# YKT6 Uncharacterized protein in Sus scrofa

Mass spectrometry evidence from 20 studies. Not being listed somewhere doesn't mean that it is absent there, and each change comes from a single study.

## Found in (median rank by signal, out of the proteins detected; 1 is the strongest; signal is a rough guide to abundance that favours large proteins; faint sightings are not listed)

* lung: rank 740 of 6100 (1 study)
* blood plasma: rank 340 of 1000 (1 study)
* peripheral blood mononuclear cells: rank 780 of 2800 (1 study)
* pancreatic ductal organoids: rank 1600 of 8300 (1 study)
* caudate nucleus: rank 1300 of 5100 (1 study)
* cecum: rank 1200 of 3500 (1 study)
* stomach pylorus: rank 1200 of 3000 (1 study)
* longissimus dorsi muscle: rank 1600 of 5100 (1 study)
* distal colon: rank 1300 of 3200 (1 study)
* granulosa cells: rank 1300 of 3100 (1 study)
* anterior pituitary cells: rank 1900 of 6400 (1 study)
* pancreas: rank 1900 of 6500 (2 studies, 1500 to 2400)
* proximal colon: rank 1500 of 3500 (1 study)
* kidney: rank 1500 of 3300 (1 study)
* right ventricle: rank 1800 of 5000 (1 study)
* cerebral cortex: rank 1700 of 4600 (1 study)
* duodenum: rank 1600 of 3500 (1 study)
* jejunum: rank 1600 of 3500 (1 study)
* right atrium: rank 2000 of 5200 (1 study)
* left atrium: rank 2000 of 5200 (1 study)
* lung upper lobe: rank 1500 of 2900 (1 study)
* left ventricle: rank 2000 of 5000 (1 study)
* breast: rank 1400 of 2200 (1 study)
* liver: rank 2200 of 5600 (1 study)
* lung lower lobe: rank 1700 of 3200 (1 study)
* lung: rank 2100 of 4600 (1 study)
* endometrium: rank 2300 of 5100 (1 study)

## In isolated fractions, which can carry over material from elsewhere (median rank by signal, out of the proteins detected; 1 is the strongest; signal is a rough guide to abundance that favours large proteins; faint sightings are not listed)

* gastric parietal cells, stimulation-associated vesicles: rank 480 of 2400 (1 study)
* gastric parietal cells, tubulovesicles: rank 540 of 2400 (1 study)
* seminal plasma, extracellular vesicles: rank 500 of 1800 (1 study)

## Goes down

* 6 months vs 0 months old, large-body Lijiang pigs, in longissimus dorsi muscle of large-body Lijiang pigs: 1.5× (n=3)